**CLDN5 (Claudin), Sus scrofa**

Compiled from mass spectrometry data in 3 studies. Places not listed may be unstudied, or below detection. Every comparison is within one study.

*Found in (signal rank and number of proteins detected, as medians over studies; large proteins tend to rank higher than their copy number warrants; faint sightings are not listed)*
lung | rank 1000 of 6100 (1 study)
lung | rank 1900 of 4600 (1 study)

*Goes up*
backfat of Ningxiang barrow pigs; 240 days vs 60 days of age: 1.6× (n=3)